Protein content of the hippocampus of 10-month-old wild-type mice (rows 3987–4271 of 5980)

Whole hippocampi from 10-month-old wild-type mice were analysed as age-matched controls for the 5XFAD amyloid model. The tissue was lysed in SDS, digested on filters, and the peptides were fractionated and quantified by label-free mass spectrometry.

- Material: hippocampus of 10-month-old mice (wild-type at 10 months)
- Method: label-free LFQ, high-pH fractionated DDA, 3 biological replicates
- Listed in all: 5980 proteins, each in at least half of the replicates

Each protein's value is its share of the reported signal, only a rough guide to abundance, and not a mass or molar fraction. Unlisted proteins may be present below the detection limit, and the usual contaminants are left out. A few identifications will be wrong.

Symbol,Description,Abundance (ppm),Seen in
Usp32,Ubiquitin carboxyl-terminal hydrolase 32,6,3/3
Mrpl49,Large ribosomal subunit protein mL49,6,3/3
Cers1,Ceramide synthase 1,6,3/3
Clip3,CAP-Gly domain-containing linker protein 3,6,3/3
Numb,Protein numb homolog,6,3/3
5031439G07Rik,Uncharacterized protein KIAA0930 homolog,6,3/3
Ubac2,Ubiquitin-associated domain-containing protein 2,6,3/3
Cdk5rap3,CDK5 regulatory subunit-associated protein 3,5.9,3/3
Pelo,Protein pelota homolog,5.9,3/3
Rell2,RELT-like protein 2,5.9,3/3
Hars2,"Histidine--tRNA ligase, mitochondrial",5.9,3/3
Gpc5,Glypican-5,5.9,3/3
Fads2,Acyl-CoA 6-desaturase,5.9,3/3
Gstt1,Glutathione S-transferase theta-1,5.9,3/3
Ndufaf7,"Protein arginine methyltransferase NDUFAF7, mitochondrial",5.9,3/3
Hbat1,Alpha-globin,5.9,2/3
Apip,Methylthioribulose-1-phosphate dehydratase,5.9,3/3
Vps37b,Vacuolar protein sorting-associated protein 37B,5.9,3/3
Nat8l,N-acetylaspartate synthetase,5.9,3/3
Dnajc19,Mitochondrial import inner membrane translocase subunit TIM14,5.9,3/3
Bicd2,Protein bicaudal D homolog 2,5.9,3/3
Rbm15,RNA-binding protein 15,5.9,3/3
Pcdhgc5,Protocadherin gamma-C5,5.9,3/3
Eeig1,Early estrogen-induced gene 1 protein,5.9,3/3
Acsl5,Long-chain-fatty-acid--CoA ligase 5,5.9,3/3
Adar,Double-stranded RNA-specific adenosine deaminase,5.9,3/3
Gfra2,GDNF family receptor alpha-2,5.9,3/3
Gid8,Glucose-induced degradation protein 8 homolog,5.9,3/3
Mast4,Microtubule-associated serine/threonine-protein kinase 4,5.8,3/3
Ryr3,Ryanodine receptor 3,5.8,3/3
Dhx36,ATP-dependent DNA/RNA helicase DHX36,5.8,3/3
Gabra3,Gamma-aminobutyric acid receptor subunit alpha-3,5.8,3/3
Atrx,Transcriptional regulator ATRX,5.8,3/3
Dyrk1a,Dual specificity tyrosine-phosphorylation-regulated kinase 1A,5.8,3/3
Ubxn4,UBX domain-containing protein 4,5.8,3/3
Dtnb,Dystrobrevin beta,5.8,3/3
Txndc12,Thioredoxin domain-containing protein 12,5.8,3/3
Sec11a,Signal peptidase complex catalytic subunit SEC11A,5.8,3/3
Acap3,"Arf-GAP with coiled-coil, ANK repeat and PH domain-containing protein",5.8,3/3
Lamb1,Laminin subunit beta-1,5.8,3/3
Rnf40,E3 ubiquitin-protein ligase BRE1B,5.8,3/3
Rab33a,Ras-related protein Rab-33A,5.8,3/3
Lamtor2,Ragulator complex protein LAMTOR2,5.8,3/3
Chat,Choline O-acetyltransferase,5.8,3/3
Slc4a8,Electroneutral sodium bicarbonate exchanger 1,5.7,3/3
Pars2,"Probable proline--tRNA ligase, mitochondrial",5.7,3/3
Znfx1,NFX1-type zinc finger-containing protein 1,5.7,3/3
Fads1,Acyl-CoA (8-3)-desaturase,5.7,3/3
Usp11,Ubiquitin carboxyl-terminal hydrolase 11,5.7,3/3
Phlpp1,PH domain leucine-rich repeat-containing protein phosphatase 1,5.7,3/3
Csmd2,CUB and Sushi multiple domains 2,5.7,3/3
Igf1r,Insulin-like growth factor 1 receptor,5.7,3/3
Rtn4r,Reticulon-4 receptor,5.7,3/3
Fto,Alpha-ketoglutarate-dependent dioxygenase FTO,5.7,3/3
Snf8,Vacuolar-sorting protein SNF8,5.7,3/3
Bola1,BolA-like protein 1,5.7,3/3
Speg,Striated muscle-specific serine/threonine-protein kinase,5.7,3/3
Il1rapl1,Interleukin-1 receptor accessory protein-like 1,5.7,3/3
Pcyt1a,Choline-phosphate cytidylyltransferase A,5.7,3/3
Rprd1b,Regulation of nuclear pre-mRNA domain-containing protein 1B,5.7,3/3
Dner,Delta and Notch-like epidermal growth factor-related receptor,5.7,3/3
Robo1,Roundabout homolog 1,5.7,3/3
Il1rap,Interleukin-1 receptor accessory protein,5.7,3/3
Mapk8,Mitogen-activated protein kinase 8,5.7,3/3
Vwa1,von Willebrand factor A domain-containing protein 1,5.7,3/3
Lsm12,Protein LSM12,5.7,3/3
Serpinb9,Leukocyte elastase inhibitor,5.7,3/3
Nup43,Nucleoporin Nup43,5.7,3/3
Maged1,Melanoma-associated antigen D1,5.7,3/3
Mrpl16,Large ribosomal subunit protein uL16m,5.7,3/3
Stk4,Serine/threonine-protein kinase 4,5.7,3/3
Dnajb12,DnaJ homolog subfamily B member 12,5.7,3/3
Pptc7,Protein phosphatase PTC7 homolog,5.7,3/3
Nucks1,Nuclear ubiquitous casein and cyclin-dependent kinase substrate 1,5.7,3/3
Ik,Protein Red,5.7,3/3
Cdc16,Cell division cycle protein 16 homolog,5.7,3/3
Cldn10,Claudin-10,5.7,3/3
Bmpr2,Bone morphogenetic protein receptor type-2,5.7,3/3
Pik3ca,"Phosphatidylinositol 4,5-bisphosphate 3-kinase catalytic subunit alpha isoform",5.7,3/3
Nup153,Nuclear pore complex protein Nup153,5.7,3/3
2410002F23Rik,RIKEN cDNA 2410002F23 gene,5.6,3/3
Mrpl2,Large ribosomal subunit protein uL2m,5.6,3/3
Lsm8,U6 snRNA-associated Sm-like protein LSm8,5.6,3/3
Afg1l,AFG1-like ATPase,5.6,3/3
Raph1,Ras association (RalGDS/AF-6) and pleckstrin homology domains 1,5.6,3/3
Aida,"Axin interactor, dorsalization-associated protein",5.6,3/3
Peak1,Inactive tyrosine-protein kinase PEAK1,5.6,3/3
Ank2,,5.6,3/3
Mertk,Tyrosine-protein kinase Mer,5.6,3/3
Sf3b5,Splicing factor 3B subunit 5,5.6,3/3
Chgb,Secretogranin-1,5.6,3/3
Pank2,"Pantothenate kinase 2, mitochondrial",5.6,3/3
Hapln3,Hyaluronan and proteoglycan link protein 3,5.6,3/3
Tktl1,Transketolase-like protein 1,5.6,2/3
Sec11c,Signal peptidase complex catalytic subunit SEC11C,5.6,3/3
Tbk1,Serine/threonine-protein kinase TBK1,5.6,3/3
Ttc9c,Tetratricopeptide repeat protein 9C,5.6,3/3
H1f10,"H1 histone family, member X",5.6,3/3
Erg28,Ergosterol biosynthetic protein 28 homolog,5.6,3/3
Slc25a32,Solute carrier family 25 member 32,5.6,3/3
Otud7b,OTU domain-containing protein 7B,5.6,3/3
Npl,N-acetylneuraminate lyase,5.6,3/3
Cmip,C-Maf-inducing protein,5.6,3/3
Dtymk,Thymidylate kinase,5.6,3/3
Gtf3c1,General transcription factor 3C polypeptide 1,5.5,3/3
Slc14a1,Urea transporter 1,5.5,3/3
Sap18,Histone deacetylase complex subunit SAP18,5.5,3/3
Srrm1,Serine/arginine repetitive matrix protein 1,5.5,3/3
Mrpl38,Large ribosomal subunit protein mL38,5.5,3/3
Ddx3y,ATP-dependent RNA helicase DDX3Y,5.5,3/3
Mettl26,Methyltransferase-like 26,5.5,3/3
5730455P16Rik,Protein Njmu-R1,5.5,3/3
Mrpl46,Large ribosomal subunit protein mL46,5.5,3/3
Scg3,Secretogranin-3,5.5,3/3
Nemf,Ribosome quality control complex subunit NEMF,5.5,3/3
Snx32,Sorting nexin-32,5.5,3/3
Mdga2,MAM domain-containing glycosylphosphatidylinositol anchor protein 2,5.5,3/3
Pym1,Partner of Y14 and mago,5.5,3/3
Fhip1b,FHF complex subunit HOOK-interacting protein 1B,5.5,3/3
Lrrtm2,Leucine-rich repeat transmembrane neuronal protein 2,5.5,3/3
Sdc3,Syndecan-3,5.5,3/3
Galk2,N-acetylgalactosamine kinase,5.5,3/3
Edf1,Endothelial differentiation-related factor 1,5.5,3/3
Pals1,Protein PALS1,5.5,3/3
Abcc8,ATP-binding cassette sub-family C member 8,5.5,3/3
Mrps10,Small ribosomal subunit protein uS10m,5.5,3/3
Nfib,Nuclear factor 1 B-type,5.5,3/3
Rps6ka2,Ribosomal protein S6 kinase alpha-2,5.5,3/3
Nipa1,Magnesium transporter NIPA1,5.5,3/3
Polr2a,DNA-directed RNA polymerase II subunit RPB1,5.5,3/3
Fbxo3,F-box only protein 3,5.5,3/3
Ttpal,Alpha-tocopherol transfer protein-like,5.5,3/3
Mrpl53,Large ribosomal subunit protein mL53,5.4,3/3
Cnih1,Protein cornichon homolog 1,5.4,3/3
Slit2,Slit homolog 2 protein,5.4,3/3
Smpd1,Sphingomyelin phosphodiesterase,5.4,3/3
Cp,Ceruloplasmin,5.4,3/3
Enpep,Glutamyl aminopeptidase,5.4,3/3
Agtpbp1,Cytosolic carboxypeptidase 1,5.4,3/3
Tmeff2,Tomoregulin-2,5.4,3/3
Tmem41b,Transmembrane protein 41B,5.4,3/3
Wdr59,GATOR2 complex protein WDR59,5.4,3/3
Sntb2,Beta-2-syntrophin,5.4,3/3
Rad23a,UV excision repair protein RAD23 homolog A,5.4,3/3
Camta2,Calmodulin-binding transcription activator 2,5.4,3/3
Mvd,Diphosphomevalonate decarboxylase,5.4,3/3
Pde6d,"Retinal rod rhodopsin-sensitive cGMP 3',5'-cyclic phosphodiesterase subunit delta",5.4,3/3
Qrsl1,"Glutamyl-tRNA(Gln) amidotransferase subunit A, mitochondrial",5.4,3/3
Pon2,Serum paraoxonase/arylesterase 2,5.4,3/3
Ppp1r12b,Protein phosphatase 1 regulatory subunit 12B,5.4,3/3
Isca2,"Iron-sulfur cluster assembly 2 homolog, mitochondrial",5.4,3/3
Rpap3,RNA polymerase II-associated protein 3,5.4,3/3
Ankrd17,Ankyrin repeat domain-containing protein 17,5.3,3/3
Fntb,Protein farnesyltransferase subunit beta,5.3,3/3
Tiam2,Rho guanine nucleotide exchange factor TIAM2,5.3,3/3
Osgep,tRNA N6-adenosine threonylcarbamoyltransferase,5.3,3/3
Ostc,Oligosaccharyltransferase complex subunit OSTC,5.3,3/3
Dennd5a,DENN domain-containing protein 5A,5.3,3/3
Otud4,OTU domain-containing protein 4,5.3,3/3
Babam1,BRISC and BRCA1-A complex member 1,5.3,3/3
Rnf123,E3 ubiquitin-protein ligase RNF123,5.3,3/3
Gcsh,"Glycine cleavage system H protein, mitochondrial",5.3,3/3
Haghl,Hydroxyacylglutathione hydrolase-like protein,5.3,3/3
Tbc1d8b,TBC1 domain family member 8B,5.3,3/3
Matn4,Matrilin-4,5.3,3/3
Fibcd1,Fibrinogen C domain-containing protein 1,5.3,3/3
Selenom,Selenoprotein M,5.3,3/3
P33monox,Putative monooxygenase p33MONOX,5.2,3/3
Miga1,Mitoguardin 1,5.2,3/3
Atp8a2,Phospholipid-transporting ATPase IB,5.2,3/3
Ralyl,RNA-binding Raly-like protein,5.2,3/3
Mrps17,Small ribosomal subunit protein uS17m,5.2,3/3
Mpv17,Mitochondrial inner membrane protein Mpv17,5.2,3/3
Q6PIU9,Uncharacterized protein FLJ45252 homolog,5.2,3/3
Akt1s1,Proline-rich AKT1 substrate 1,5.2,3/3
Gbp3,Guanylate-binding protein 3,5.2,3/3
Vps8,Vacuolar protein sorting-associated protein 8 homolog,5.2,3/3
Pla2g7,Platelet-activating factor acetylhydrolase,5.2,3/3
Prmt3,Protein arginine N-methyltransferase 3,5.2,3/3
Epg5,Ectopic P granules protein 5 homolog,5.2,3/3
Pts,6-pyruvoyl tetrahydrobiopterin synthase,5.2,3/3
Eif2d,Eukaryotic translation initiation factor 2D,5.2,3/3
Itgam,Integrin alpha-M,5.2,3/3
Rnf141,RING finger protein 141,5.2,3/3
Aamdc,Mth938 domain-containing protein,5.2,3/3
Srp19,Signal recognition particle 19 kDa protein,5.2,3/3
Oas2,2'-5'-oligoadenylate synthase 2,5.2,3/3
Evpl,Envoplakin,5.2,3/3
Fbxl20,F-box/LRR-repeat protein 20,5.2,3/3
Clic6,Chloride intracellular channel protein 6,5.1,3/3
Arid3a,AT-rich interactive domain-containing protein 3A,5.1,2/3
Wdr18,WD repeat-containing protein 18,5.1,3/3
Emc10,ER membrane protein complex subunit 10,5.1,3/3
C9orf72,Guanine nucleotide exchange factor C9orf72 homolog,5.1,2/3
Lrrc8b,Volume-regulated anion channel subunit LRRC8B,5.1,3/3
Fbxo7,F-box only protein 7,5.1,3/3
Prcp,Lysosomal Pro-X carboxypeptidase,5.1,3/3
Ift22,Intraflagellar transport protein 22 homolog,5.1,3/3
Enpp5,Ectonucleotide pyrophosphatase/phosphodiesterase family member 5,5.1,3/3
Mars2,"Methionine--tRNA ligase, mitochondrial",5.1,3/3
Rabif,Guanine nucleotide exchange factor MSS4,5.1,3/3
Mien1,Migration and invasion enhancer 1,5.1,2/3
Pdcd4,Programmed cell death protein 4,5.1,3/3
Napepld,N-acyl-phosphatidylethanolamine-hydrolyzing phospholipase D,5.1,3/3
Pogz,Pogo transposable element with ZNF domain,5.1,3/3
Irgm1,Immunity-related GTPase family M protein 1,5.1,3/3
Castor2,Cytosolic arginine sensor for mTORC1 subunit 2,5.1,3/3
Timmdc1,"Complex I assembly factor TIMMDC1, mitochondrial",5.1,3/3
Tmem245,Transmembrane protein 245,5.1,3/3
Pdlim1,PDZ and LIM domain protein 1,5.1,3/3
Sema4d,Semaphorin-4D,5,3/3
Stk38l,Serine/threonine-protein kinase 38-like,5,3/3
Glb1,Beta-galactosidase,5,3/3
Bsdc1,BSD domain-containing protein 1,5,3/3
Kcmf1,E3 ubiquitin-protein ligase KCMF1,5,3/3
Gab1,GRB2-associated-binding protein 1,5,3/3
Zc3h7b,Zinc finger CCCH type containing 7B,5,3/3
Unc80,Protein unc-80 homolog,5,3/3
Slc22a23,Solute carrier family 22 member 23,5,3/3
Fxn,"Frataxin, mitochondrial",5,3/3
Prpf4,U4/U6 small nuclear ribonucleoprotein Prp4,5,3/3
Mrpl24,Large ribosomal subunit protein uL24m,5,3/3
Nars2,Asparaginyl-tRNA synthetase,5,3/3
Mrps28,Small ribosomal subunit protein bS1m,5,3/3
Rnf7,RING-box protein 2,5,3/3
Zbtb18,Zinc finger and BTB domain-containing protein 18,5,3/3
Bcas2,Pre-mRNA-splicing factor SPF27,5,3/3
Nqo1,NAD(P)H dehydrogenase [quinone] 1,5,3/3
Glmn,Glomulin,5,3/3
Mrpl30,Large ribosomal subunit protein uL30m,5,3/3
Mrpl47,Large ribosomal subunit protein uL29m,5,3/3
Naa30,N-alpha-acetyltransferase 30,5,3/3
Carmil1,F-actin-uncapping protein LRRC16A,5,3/3
Ube2e2/Ube2e3,Ubiquitin-conjugating enzyme E2 E2,4.9,3/3
Rock1,Rho-associated protein kinase 1,4.9,2/3
Ecsit,"Evolutionarily conserved signaling intermediate in Toll pathway, mitochondrial",4.9,3/3
Srp14,Signal recognition particle 14 kDa protein,4.9,3/3
Osbpl7,Oxysterol-binding protein,4.9,3/3
Sema4a,Semaphorin-4A,4.9,3/3
Slc7a10,Asc-type amino acid transporter 1,4.9,3/3
Cntnap4,Contactin-associated protein-like 4,4.9,3/3
Uros,Uroporphyrinogen-III synthase,4.9,3/3
Aass,"Alpha-aminoadipic semialdehyde synthase, mitochondrial",4.9,3/3
Cnot7,CCR4-NOT transcription complex subunit 7,4.9,3/3
Spata2l,Spermatogenesis-associated protein 2-like protein,4.9,3/3
Fuom,Fucose mutarotase,4.9,3/3
Galnt16,Polypeptide N-acetylgalactosaminyltransferase 16,4.9,3/3
Pde11a,"Dual 3',5'-cyclic-AMP and -GMP phosphodiesterase 11A",4.9,3/3
Mlst8,Target of rapamycin complex subunit LST8,4.9,3/3
Mul1,Mitochondrial ubiquitin ligase activator of NFKB 1,4.9,3/3
Thbs4,Thrombospondin-4,4.9,3/3
Kazn,Kazrin,4.9,3/3
Pnpla6,Patatin-like phospholipase domain-containing protein 6,4.9,3/3
Selenoo,"Protein adenylyltransferase SelO, mitochondrial",4.9,3/3
Ccdc124,Coiled-coil domain-containing protein 124,4.9,3/3
Dnajc10,DnaJ homolog subfamily C member 10,4.9,3/3
Prkdc,DNA-dependent protein kinase catalytic subunit,4.9,2/3
Ube2r2,Ubiquitin-conjugating enzyme E2 R2,4.8,3/3
Kcnab1,Voltage-gated potassium channel subunit beta-1,4.8,3/3
Herc2,E3 ubiquitin-protein ligase HERC2,4.8,3/3
Zfpl1,Zinc finger protein-like 1,4.8,3/3
Hscb,Iron-sulfur cluster co-chaperone protein HscB,4.8,3/3
Cldnd1,Claudin domain-containing protein 1,4.8,3/3
Abcg2,Broad substrate specificity ATP-binding cassette transporter ABCG2,4.8,3/3
Zc3h14,Zinc finger CCCH domain-containing protein 14,4.8,3/3
Dusp15,Dual specificity protein phosphatase 15,4.8,3/3
Sgsm2,Small G protein signaling modulator 2,4.8,2/3
Ttc39b,Tetratricopeptide repeat protein 39B,4.8,3/3
Polr2e,"DNA-directed RNA polymerases I, II, and III subunit RPABC1",4.8,3/3
Ppig,Peptidyl-prolyl cis-trans isomerase G,4.8,3/3
Pin4,Peptidyl-prolyl cis-trans isomerase NIMA-interacting 4,4.8,3/3
Cep55,Centrosomal protein of 55 kDa,4.8,3/3
Ythdc2,3'-5' RNA helicase YTHDC2,4.8,3/3
Dus3l,tRNA-dihydrouridine(47) synthase [NAD(P)(+)]-like,4.8,3/3
Wdr5,WD repeat-containing protein 5,4.8,3/3
Xpnpep3,Xaa-Pro aminopeptidase 3,4.8,3/3
Cracd,Capping protein-inhibiting regulator of actin dynamics,4.8,3/3
Anapc4,Anaphase-promoting complex subunit 4,4.8,3/3
Wbp11,WW domain-binding protein 11,4.8,3/3
Adgrl2,Adhesion G protein-coupled receptor L2,4.8,3/3
Lrrc4c,Leucine-rich repeat-containing protein 4C,4.8,3/3
Tmem163,Transmembrane protein 163,4.7,3/3
Scrib,Protein scribble homolog,4.7,3/3
Fn1,Fibronectin,4.7,3/3
Mt3,Metallothionein-3,4.7,2/3